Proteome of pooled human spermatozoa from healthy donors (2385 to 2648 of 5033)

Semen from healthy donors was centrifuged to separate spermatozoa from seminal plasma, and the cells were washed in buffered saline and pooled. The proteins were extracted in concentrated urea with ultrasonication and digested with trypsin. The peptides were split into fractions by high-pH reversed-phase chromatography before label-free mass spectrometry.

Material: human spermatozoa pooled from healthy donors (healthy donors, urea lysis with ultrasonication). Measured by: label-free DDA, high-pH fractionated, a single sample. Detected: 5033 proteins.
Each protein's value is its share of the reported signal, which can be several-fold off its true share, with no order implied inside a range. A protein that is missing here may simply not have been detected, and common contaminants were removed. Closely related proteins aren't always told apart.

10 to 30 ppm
- Angio-associated migratory cell protein (AAMP) [Q13685]
- L-aminoadipate-semialdehyde dehydrogenase-phosphopantetheinyl transferase (AASDHPPT) [Q9NRN7]
- Broad substrate specificity ATP-binding cassette transporter ABCG2 (ABCG2) [Q9UNQ0]
- Alpha/beta hydrolase domain-containing protein 17B (ABHD17B) [Q5VST6]
- Abl interactor 1 (ABI1) [Q8IZP0]
- Aminoacylase-1 (ACY1) [Q03154]
- ADAMTS-like protein 1 (ADAMTSL1) [Q8N6G6]
- Adenylate cyclase type 2 (ADCY2) [Q08462]
- 1-acyl-sn-glycerol-3-phosphate acyltransferase epsilon (AGPAT5) [Q9NUQ2]
- Adenylate kinase 4, mitochondrial (AK4) [P27144]
- Chitobiosyldiphosphodolichol beta-mannosyltransferase (ALG1) [Q9BT22]
- UDP-N-acetylglucosamine transferase subunit ALG13 (ALG13) [Q9NP73]
- Alpha-1,3/1,6-mannosyltransferase ALG2 (ALG2) [Q9H553]
- Dolichyl-phosphate beta-glucosyltransferase (ALG5) [Q9Y673]
- Ankyrin repeat and MYND domain-containing protein 2 (ANKMY2) [Q8IV38]
- Anoctamin-1 (ANO1) [Q5XXA6]
- Amyloid beta precursor like protein 2 (APLP2) [Q06481]
- ADP-ribosylation factor GTPase-activating protein 3 (ARFGAP3) [Q9NP61]
- Arginase-1 (ARG1) [P05089]
- Rho GTPase-activating protein 17 (ARHGAP17) [Q68EM7]
- Rho GTPase-activating protein 18 (ARHGAP18) [Q8N392]
- Rho guanine nucleotide exchange factor 12 (ARHGEF12) [Q9NZN5]
- Rho guanine nucleotide exchange factor 37 (ARHGEF37) [A1IGU5]
- Arylsulfatase A (ARSA) [P15289]
- Tether containing UBX domain for GLUT4 (ASPSCR1) [Q9BZE9]
- Sodium/potassium-transporting ATPase subunit beta-1 (ATP1B1) [P05026]
- ATP synthase F(0) complex subunit f, mitochondrial (ATP5MF) [P56134]
- Renin receptor (ATP6AP2) [O75787]
- V-type proton ATPase subunit F (ATP6V1F) [Q16864]
- Phospholipid-transporting ATPase IK (ATP8B3) [O60423]
- B-cell receptor-associated protein 29 (BCAP29) [Q9UHQ4]
- Branched-chain-amino-acid aminotransferase, mitochondrial (BCAT2) [O15382]
- Bridge-like lipid transfer protein family member 3A (BLTP3A) [Q6BDS2]
- Serine hydrolase BPHL (BPHL) [Q86WA6]
- Seipin (BSCL2) [Q96G97]
- Uncharacterized protein C10orf62 (C10orf62) [Q5T681]
- Calcium-binding and spermatid-specific protein 1 (CABS1) [Q96KC9]
- Voltage-dependent calcium channel subunit alpha-2/delta-2 (CACNA2D2) [Q9NY47]
- Calpain-11 (CAPN11) [Q9UMQ6]
- Calcium-regulated heat-stable protein 1 (CARHSP1) [Q9Y2V2]
- Coiled-coil domain-containing protein 22 (CCDC22) [O60826]
- CCN family member 5 (CCN5) [O76076]
- CD151 antigen (CD151) [P48509]
- Codanin-1 (CDAN1) [Q8IWY9]
- Cell division cycle protein 23 homolog (CDC23) [Q9UJX2]
- Cilia- and flagella-associated protein 276 (CFAP276) [Q5T5A4]
- Cilia- and flagella-associated protein 61 (CFAP61) [Q8NHU2]
- MICOS complex subunit MIC25 (CHCHD6) [Q9BRQ6]
- Choline dehydrogenase, mitochondrial (CHDH) [Q8NE62]
- Choline/ethanolamine kinase (CHKB) [Q9Y259]
- Cholinephosphotransferase 1 (CHPT1) [Q8WUD6]
- Carbohydrate sulfotransferase 14 (CHST14) [Q8NCH0]
- Cytosolic iron-sulfur assembly component 2B (CIAO2B) [Q9Y3D0]
- Protein CIP2A (CIP2A) [Q8TCG1]
- Chloride channel CLIC-like protein 1 (CLCC1) [Q96S66]
- UMP-CMP kinase 2, mitochondrial (CMPK2) [Q5EBM0]
- CCHC-type zinc finger nucleic acid binding protein (CNBP) [P62633]
- Collagen alpha-1(XVIII) chain (COL18A1) [P39060]
- Coronin-7 (CORO7) [P57737]
- Protein cereblon (CRBN) [Q96SW2]
- Protein disulfide isomerase CRELD1 (CRELD1) [Q96HD1]
- Peroxisomal carnitine O-octanoyltransferase (CROT) [Q9UKG9]
- Cathepsin G (CTSG) [P08311]
- Cullin-7 (CUL7) [Q14999]
- DNA fragmentation factor subunit alpha (DFFA) [O00273]
- ATP-dependent RNA helicase DHX30 (DHX30) [Q7L2E3]
- Divergent protein kinase domain 2A (DIPK2A) [Q8NDZ4]
- Dynein axonemal assembly factor 5 (DNAAF5) [Q86Y56]
- 5-hydroxymethyl-dUMP N-hydrolase (DNPH1) [O43598]
- Developmentally-regulated GTP-binding protein 1 (DRG1) [Q9Y295]
- Dual specificity protein phosphatase 23 (DUSP23) [Q9BVJ7]
- Epididymal secretory protein E3-beta (EDDM3B) [P56851]
- EF-hand calcium-binding domain-containing protein 3 (EFCAB3) [Q8N7B9]
- Eukaryotic translation initiation factor 1 (EIF1/EIF1B) [P41567]
- Eukaryotic translation initiation factor 1A, Y-chromosomal (EIF1AY/EIF1AX) [O14602]
- Interferon-induced, double-stranded RNA-activated protein kinase (EIF2AK2) [P19525]
- Eukaryotic translation initiation factor 4H (EIF4H) [Q15056]
- Engulfment and cell motility protein 2 (ELMO2) [Q96JJ3]
- Epithelial cell adhesion molecule (EPCAM) [P16422]
- Epsin-1 (EPN1) [Q9Y6I3]
- ERI1 exoribonuclease 3 (ERI3) [O43414]
- Extended synaptotagmin-1 (ESYT1) [Q9BSJ8]
- Persulfide dioxygenase ETHE1, mitochondrial (ETHE1) [O95571]
- Exocyst complex component 6B (EXOC6B) [Q9Y2D4]
- F-box/WD repeat-containing protein 9 (FBXW9) [Q5XUX1]
- Ferrochelatase, mitochondrial (FECH) [P22830]
- FGGY carbohydrate kinase domain-containing protein (FGGY) [Q96C11]
- Peptidyl-prolyl cis-trans isomerase FKBP11 (FKBP11) [Q9NYL4]
- Peptidyl-prolyl cis-trans isomerase FKBP3 (FKBP3) [Q00688]
- Protein farnesyltransferase subunit beta (FNTB) [P49356]
- Fucose-1-phosphate guanylyltransferase (FPGT) [O14772]
- Protein furry homolog-like (FRYL) [O94915]
- Far upstream element-binding protein 3 (FUBP3) [Q96I24]
- 3-galactosyl-N-acetylglucosaminide 4-alpha-L-fucosyltransferase FUT3 (FUT3/FUT5) [P21217]
- Glucose-6-phosphatase 3 (G6PC3) [Q9BUM1]
- G antigen 2D (GAGE2D/GAGE2A/GAGE2B/…) [Q9UEU5]
- Lysosomal acid glucosylceramidase (GBA1) [P04062]
- Golgi-associated plant pathogenesis-related protein 1 (GLIPR2) [Q9H4G4]
- Glucosamine-6-phosphate deaminase 2 (GNPDA2) [Q8TDQ7]
- Golgi membrane protein 1 (GOLM1) [Q8NBJ4]
- Golgi reassembly-stacking protein 2 (GORASP2) [Q9H8Y8]
- Progranulin (GRN) [P28799]
- GrpE protein homolog 1, mitochondrial (GRPEL1) [Q9HAV7]
- Glutathione S-transferase C-terminal domain-containing protein (GSTCD) [Q8NEC7]
- Guanylate cyclase soluble subunit alpha-1 (GUCY1A1) [Q02108]
- GDH/6PGL endoplasmic bifunctional protein (H6PD) [O95479]
- Adenosine 5'-monophosphoramidase HINT2 (HINT2) [Q9BX68]
- HLA class I histocompatibility antigen, B alpha chain (HLA-B) [P01889]
- Hippocalcin-like protein 1 (HPCAL1) [P37235]
- (3R)-3-hydroxyacyl-CoA dehydrogenase (HSD17B8) [Q92506]
- Isocitrate dehydrogenase [NAD] subunit gamma, mitochondrial (IDH3G) [P51553]
- Intraflagellar transport protein 22 homolog (IFT22) [Q9H7X7]
- Intraflagellar transport protein 52 homolog (IFT52) [Q9Y366]
- Indian hedgehog protein (IHH) [Q14623]
- Inositol polyphosphate-5-phosphatase A (INPP5A) [Q14642]
- Importin-13 (IPO13) [O94829]
- Immunity-related GTPase family Q protein (IRGQ) [Q8WZA9]
- E3 ubiquitin-protein ligase Itchy homolog (ITCH) [Q96J02]
- Integrin beta-1 (ITGB1) [P05556]
- Junction plakoglobin (JUP) [P14923]
- Alpha-ketoglutarate dehydrogenase component 4 (KGD4) [P82909]
- Lysocardiolipin acyltransferase 1 (LCLAT1) [Q6UWP7]
- MAP kinase-activating death domain protein (MADD) [Q8WXG6]
- Dolichyl-diphosphooligosaccharide--protein glycosyltransferase subunit MAGT1 (MAGT1) [Q9H0U3]
- Serine/threonine-protein kinase MARK2 (MARK2) [Q7KZI7]
- Guanine nucleotide exchange factor DBS (MCF2L) [O15068]
- Methionine aminopeptidase 2 (METAP2) [P50579]
- Protein MMP24OS (MMP24OS) [A0A0U1RRL7]
- RNA-binding protein Musashi homolog 2 (MSI2/MSI1) [Q96DH6]
- Moesin (MSN) [P26038]
- Mitochondrial peptide methionine sulfoxide reductase (MSRA) [Q9UJ68]
- Protein misato homolog 1 (MSTO1) [Q9BUK6]
- 5-formyltetrahydrofolate cyclo-ligase (MTHFS) [P49914]
- Unconventional myosin-XVIIIa (MYO18A) [Q92614]
- NBAS subunit of NRZ tethering complex (NBAS) [A2RRP1]
- NADH dehydrogenase [ubiquinone] 1 beta subcomplex subunit 3 (NDUFB3) [O43676]
- NADH dehydrogenase [ubiquinone] 1 beta subcomplex subunit 9 (NDUFB9) [Q9Y6M9]
- NADH dehydrogenase [ubiquinone] flavoprotein 2, mitochondrial (NDUFV2) [P19404]
- Serine/threonine-protein kinase Nek1 (NEK1) [Q96PY6]
- NIF3-like protein 1 (NIF3L1) [Q9GZT8]
- Glycylpeptide N-tetradecanoyltransferase 1 (NMT1) [P30419]
- Neuroplastin (NPTN) [Q9Y639]
- Sterol-4-alpha-carboxylate 3-dehydrogenase, decarboxylating (NSDHL) [Q15738]
- 5'(3')-deoxyribonucleotidase, cytosolic type (NT5C) [Q8TCD5]
- Cancer-related nucleoside-triphosphatase (NTPCR) [Q9BSD7]
- NEDD8 ultimate buster 1 (NUB1) [Q9Y5A7]
- Nucleoporin p58/p45 (NUP58) [Q9BVL2]
- Osteoclast-stimulating factor 1 (OSTF1) [Q92882]
- Esterase OVCA2 (OVCA2) [Q8WZ82]
- Platelet-activating factor acetylhydrolase 2, cytoplasmic (PAFAH2) [Q99487]
- Bifunctional 3'-phosphoadenosine 5'-phosphosulfate synthase 2 (PAPSS2) [O95340]
- Protein mono-ADP-ribosyltransferase PARP14 (PARP14) [Q460N5]
- PAS domain-containing serine/threonine-protein kinase (PASK) [Q96RG2]
- Pre-B-cell leukemia transcription factor-interacting protein 1 (PBXIP1) [Q96AQ6]
- Propionyl-CoA carboxylase beta chain, mitochondrial (PCCB) [P05166]
- Choline-phosphate cytidylyltransferase A (PCYT1A) [P49585]
- Programmed cell death protein 6 (PDCD6) [O75340]
- [Pyruvate dehydrogenase [acetyl-transferring]]-phosphatase 1, mitochondrial (PDP1) [Q9P0J1]
- Peroxisomal targeting signal 1 receptor (PEX5) [P50542]
- Phosphoribosylformylglycinamidine synthase (PFAS) [O15067]
- Polymeric immunoglobulin receptor (PIGR) [P01833]
- Phosphatidylinositol 3-kinase catalytic subunit type 3 (PIK3C3) [Q8NEB9]
- Phosphatidylinositol 4,5-bisphosphate 3-kinase catalytic subunit beta isoform (PIK3CB) [P42338]
- Serine/threonine-protein kinase N2 (PKN2) [Q16513]
- Phospholipase A2, membrane associated (PLA2G2A) [P14555]
- 1-phosphatidylinositol 4,5-bisphosphate phosphodiesterase delta-1 (PLCD1) [P51178]
- Plastin-1 (PLS1) [Q14651]
- Mitochondrial-processing peptidase subunit beta (PMPCB) [O75439]
- Patatin-like phospholipase domain-containing protein 6 (PNPLA6) [Q8IY17]
- Polyribonucleotide nucleotidyltransferase 1, mitochondrial (PNPT1) [Q8TCS8]
- Protein phosphatase 1H (PPM1H) [Q9ULR3]
- Serine/threonine-protein kinase D2 (PRKD2) [Q9BZL6]
- Interferon-inducible double-stranded RNA-dependent protein kinase activator A (PRKRA) [O75569]
- Prion-like protein doppel (PRND) [Q9UKY0]
- Pre-mRNA-processing factor 19 (PRPF19) [Q9UMS4]
- Protein tyrosine phosphatase type IVA 2 (PTP4A2) [Q12974]
- Tyrosine-protein phosphatase non-receptor type 1 (PTPN1) [P18031]
- Rab-like protein 2B (RABL2B/RABL2A) [Q9UNT1]
- UV excision repair protein RAD23 homolog A (RAD23A) [P54725]
- Ras-associated and pleckstrin homology domains-containing protein 1 (RAPH1) [Q70E73]
- Ras GTPase-activating protein 1 (RASA1) [P20936]
- Histone-binding protein RBBP7 (RBBP7) [Q16576]
- Regulator of chromosome condensation (RCC1) [P18754]
- Radixin (RDX) [P35241]
- Oligoribonuclease, mitochondrial (REXO2) [Q9Y3B8]
- Ral guanine nucleotide dissociation stimulator-like 2 (RGL2) [O15211]
- RAB7A-interacting MON1-CCZ1 complex subunit 1 (RIMOC1) [A6NDU8]
- Regulator of MON1-CCZ1 complex (RMC1) [Q96DM3]
- 2-5A-dependent ribonuclease (RNASEL) [Q05823]
- Protein rogdi homolog (ROGDI) [Q9GZN7]
- Large ribosomal subunit protein eL13 (RPL13) [P26373]
- Ribosomal protein S6 kinase beta-1 (RPS6KB1) [P23443]
- Retrotransposon Gag-like protein 8A (RTL8A/RTL8B) [Q9BWD3]
- NAD(+) hydrolase SARM1 (SARM1) [Q6SZW1]
- Stabilizer of axonemal microtubules 5 (SAXO5) [Q8NA69]
- Septin-8 (SEPTIN8) [Q92599]
- Actin-histidine N-methyltransferase (SETD3) [Q86TU7]
- Histone-lysine N-methyltransferase SETD7 (SETD7) [Q8WTS6]
- Probable helicase senataxin (SETX) [Q7Z333]
- Vesicle transport protein SFT2B (SFT2D2) [O95562]
- SH3 domain-binding glutamic acid-rich-like protein 3 (SH3BGRL3) [Q9H299]
- SLAIN motif-containing protein 2 (SLAIN2) [Q9P270]
- Natural resistance-associated macrophage protein 2 (SLC11A2) [P49281]
- Solute carrier family 15 member 1 (SLC15A1) [P46059]
- Electrogenic aspartate/glutamate antiporter SLC25A12, mitochondrial (SLC25A12) [O75746]
- Peroxisomal membrane protein PMP34 (SLC25A17) [O43808]
- Long-chain fatty acid transport protein 2 (SLC27A2) [O14975]
- Long-chain fatty acid transport protein 4 (SLC27A4) [Q6P1M0]
- Zinc transporter 7 (SLC30A7) [Q8NEW0]
- Solute carrier family 52, riboflavin transporter, member 3 (SLC52A3) [Q9NQ40]
- Sphingomyelin phosphodiesterase 2 (SMPD2) [O60906]
- Sorting nexin-8 (SNX8) [Q9Y5X2]
- Sortilin (SORT1) [Q99523]
- Sperm-associated antigen 17 (SPAG17) [Q6Q759]
- Spermatogenesis-associated protein 7 (SPATA7) [Q9P0W8]
- Sperm flagellar protein 2 (SPEF2) [Q9C093]
- Translocon-associated protein subunit alpha (SSR1) [P43307]
- Suppressor of tumorigenicity 7 protein (ST7/ST7L) [Q9NRC1]
- STAM-binding protein (STAMBP) [O95630]
- Stromal interaction molecule 1 (STIM1) [Q13586]
- Stonin-1 (STON1) [Q9Y6Q2]
- STE20-related kinase adapter protein alpha (STRADA) [Q7RTN6]
- Syntaxin-3 (STX3) [Q13277]
- Small VCP/p97-interacting protein (SVIP) [Q8NHG7]
- Synaptogyrin-1 (SYNGR1) [O43759]
- TGF-beta-activated kinase 1 and MAP3K7-binding protein 1 (TAB1) [Q15750]
- Tubulin-specific chaperone A (TBCA) [O75347]
- Telomere length regulation protein TEL2 homolog (TELO2) [Q9Y4R8]
- Calcineurin B homologous protein 3 (TESC) [Q96BS2]
- Protein THEM6 (THEM6) [Q8WUY1]
- Thimet oligopeptidase (THOP1) [P52888]
- Mitochondrial import inner membrane translocase subunit TIM44 (TIMM44) [O43615]
- Tight junction protein 1 (TJP1) [Q07157]
- Transmembrane 9 superfamily member 1 (TM9SF1) [O15321]
- Thioredoxin-related transmembrane protein 1 (TMX1) [Q9H3N1]
- Tumor necrosis factor ligand superfamily member 10 (TNFSF10) [P50591]
- Tumor protein D53 (TPD52L1) [Q16890]
- Tropomyosin alpha-1 chain (TPM1) [P09493]
- Tubulin polymerization-promoting protein family member 2 (TPPP2) [P59282]
- TRAF-type zinc finger domain-containing protein 1 (TRAFD1) [O14545]
- E3 ubiquitin-protein ligase TRIP12 (TRIP12) [Q14669]
- Testis-expressed basic protein 1 (TSBP1) [Q5SRN2]
- Thiosulfate sulfurtransferase (TST) [Q16762]
- Tetratricopeptide repeat protein 39C (TTC39C) [Q8N584]
- Ubiquitin domain-containing protein 2 (UBTD2) [Q8WUN7]
- UBX domain-containing protein 4 (UBXN4) [Q92575]
- Uridine-cytidine kinase-like 1 (UCKL1) [Q9NWZ5]
- Ubiquitin recognition factor in ER-associated degradation protein 1 (UFD1) [Q92890]
- Ufm1-specific protease 2 (UFSP2) [Q9NUQ7]
- Uracil phosphoribosyltransferase homolog (UPRT) [Q96BW1]
- Cytochrome b-c1 complex subunit 6, mitochondrial (UQCRH) [P07919]
- Vesicle-associated membrane protein-associated protein B/C (VAPB) [O95292]
- Vasodilator-stimulated phosphoprotein (VASP) [P50552]
- Prefoldin subunit 3 (VBP1) [P61758]
- Vacuolar protein sorting-associated protein 33B (VPS33B) [Q9H267]
- Vacuolar protein sorting-associated protein 41 homolog (VPS41) [P49754]
- WD repeat-containing protein 44 (WDR44) [Q5JSH3]
- WD repeat-containing protein 64 (WDR64) [B1ANS9]
- WD repeat-containing protein 81 (WDR81) [Q562E7]
- Serine/threonine-protein kinase WNK4 (WNK4) [Q96J92]
- Exportin-4 (XPO4) [Q9C0E2]
- Synaptobrevin homolog YKT6 (YKT6) [O15498]
- Zona pellucida-binding protein 2 (ZPBP2) [Q6X784]
- Zinc finger protein ZPR1 (ZPR1) [O75312]